Title: Gallus gallus RRP15 RRP15-like protein

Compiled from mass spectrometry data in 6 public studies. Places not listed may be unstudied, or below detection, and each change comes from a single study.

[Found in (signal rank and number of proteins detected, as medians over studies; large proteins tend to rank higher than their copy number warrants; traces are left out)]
- chondrogenic micromass culture: rank 1400 of 5900 (1 study)
- DT40 cells: rank 1900 of 5100 (2 studies, 1900 to 2000)
- bursa of Fabricius (Gallus gallus with Reticuloendotheliosis virus): rank 2400 of 5600 (1 study)
- midbrain: rank 2600 of 5800 (1 study)

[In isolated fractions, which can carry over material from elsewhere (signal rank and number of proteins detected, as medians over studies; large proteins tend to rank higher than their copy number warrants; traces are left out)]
- DT40 cells, chromatin: rank 590 of 4200 (1 study)

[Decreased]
- day 15 vs day 1 of chondrogenic culture, in chondrogenic micromass cultures from chicken embryonic limb bud chondroprogenitor cells: 1.7× (n=3)
- day 6 vs day 1 of chondrogenic culture, in chondrogenic micromass cultures from chicken embryonic limb bud chondroprogenitor cells: 5.5× (n=3)

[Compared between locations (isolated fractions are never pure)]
- migrasomes (collagen) vs cell body, in Gallus gallus embryo cells: 2.1× lower (n=3)
- migrasomes (trypsin) vs cell body, in Gallus gallus embryo cells: 1.5× lower (n=2)